Primary metabolites in liver biopsies from adults with nonalcoholic fatty liver disease by GC-TOF MS

Liver biopsies were taken during bariatric surgery from adults with nonalcoholic fatty liver disease, in which fat builds up in the liver in the setting of obesity and insulin resistance. Polar metabolites were extracted from the frozen tissue and measured by gas chromatography coupled to time-of-flight mass spectrometry after chemical derivatization.

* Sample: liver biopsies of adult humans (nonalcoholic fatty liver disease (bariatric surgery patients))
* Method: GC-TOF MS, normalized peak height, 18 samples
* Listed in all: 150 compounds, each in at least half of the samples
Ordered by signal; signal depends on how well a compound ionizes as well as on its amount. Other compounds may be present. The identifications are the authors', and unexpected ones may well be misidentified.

metabolite,found_in
Pyroglutamic acid,18/18
Glycerol 3-phosphate,18/18
Stearic acid,18/18
Glucose,18/18
Glutamic acid,18/18
myo-Inositol,18/18
Alanine,18/18
Glycine,18/18
Phosphate,18/18
Lactic acid,18/18
Glycerol,18/18
Mannose,18/18
Tyrosine,18/18
Aspartic acid,18/18
Palmitic acid,18/18
Inosine,18/18
Proline,18/18
Urea,18/18
Leucine,18/18
Ribose,18/18
Ethanolamine,18/18
Ornithine,18/18
Valine,18/18
Malic acid,18/18
Hypoxanthine,18/18
Serine,18/18
Glucose 1-phosphate,18/18
Cysteine,18/18
2-Aminobutyric acid,18/18
Phosphoethanolamine,18/18
Xylitol,18/18
3-Phosphoglyceric acid,18/18
Xanthine,18/18
Threonine,18/18
Maltose,18/18
Pyrophosphate,18/18
Phenylalanine,18/18
Fumaric acid,18/18
Isoleucine,18/18
Lysine,18/18
Uric acid,18/18
Creatinine,18/18
Glutamine,18/18
Dehydroascorbic acid,18/18
beta-Alanine,18/18
Ribitol,18/18
Nicotinamide,18/18
2-Hydroxybutyric acid,18/18
3-Hydroxybutyric acid,18/18
Fructose 6-phosphate,18/18
UDP-glucuronic acid,18/18
Hexuronic acid,18/18
Pelargonic acid,18/18
Hexitol,18/18
Glyceric acid,18/18
Threonic acid,18/18
Benzoic acid,18/18
Shikimic acid,18/18
Levoglucosan,18/18
Methionine,18/18
Hydroxycarbamic acid,18/18
Cholesterol,18/18
Sorbitol,18/18
Histidine,18/18
Glucose 6-phosphate,18/18
Methionine sulfoxide,18/18
Aminomalonic acid,18/18
Pentadecanoic acid,18/18
Uridine,18/18
Citric acid,18/18
Uracil,18/18
N-Acetylhexosamine,18/18
UDP-N-acetylglucosamine,18/18
Ribose 5-phosphate,18/18
Asparagine,18/18
Putrescine,18/18
Ribulose 5-phosphate,18/18
Lyxitol,18/18
Phosphoenolpyruvic acid,18/18
Tryptophan,18/18
Fructose 1-phosphate,18/18
Phenylethylamine,18/18
CMP,18/18
Heptadecanoic acid,18/18
3-Aminoisobutyric acid,18/18
Arachidic acid,18/18
Fructose,18/18
Maltotriose,18/18
Adenosine,18/18
4-Hydroxybutyric acid,18/18
Glycerol 3-galactoside,18/18
Glycerol 2-phosphate,18/18
Lauric acid,18/18
Gluconic acid,18/18
Xylulose,18/18
6-Phosphogluconic acid,18/18
Pyruvic acid,18/18
Ascorbic acid,18/18
Adenine,18/18
Ribonic acid,18/18
Galactonic acid,18/18
Citrulline,18/18
Guanosine,18/18
2-Deoxytetronic acid,18/18
"1,3-Propanediol",18/18
Mannitol,18/18
Myristic acid,18/18
Xylonolactone,18/18
Hexose 6-phosphate,18/18
Inositol 4-phosphate,18/18
Glucaric acid,18/18
Erythritol,18/18
Caprylic acid,18/18
Sulfuric acid,17/18
Taurine,18/18
2-Hydroxyglutaric acid,18/18
Succinic acid,18/18
2-Aminoadipic acid,18/18
Lactulose,18/18
Oleic acid,18/18
Isothreonic acid,18/18
Lactose,18/18
Pseudouridine,18/18
MG 17:0,18/18
Sucrose,18/18
Phosphoserine,18/18
2-Ketoisocaproic acid,18/18
Norepinephrine,18/18
"3,6-Anhydrogalactose",18/18
Oxalic acid,18/18
Pantothenic acid,18/18
Glycolic acid,18/18
Capric acid,18/18
"2,4-Diaminobutyric acid",18/18
Threitol,18/18
Linoleic acid,18/18
Benzyl alcohol,18/18
Quinic acid,18/18
Lactitol,18/18
Nicotinic acid,18/18
Alloxanic acid,18/18
Galactose 6-phosphate,18/18
Tartaric acid,18/18
Xylose,18/18
Indole-3-lactic acid,18/18
Palmitoleic acid,18/18
Indole-3-propionic acid,18/18
Fucose,17/18
Indole-3-acetic acid,18/18
Isocitric acid,18/18

Glycerol 3-phosphate, the backbone used to build triglycerides, ranks high, as do glutamate, glycine and myo-inositol. Urea and ornithine from the urea cycle are also detected. Pyroglutamic acid is prominent partly because glutamine and glutamate cyclize to it during sample derivatization.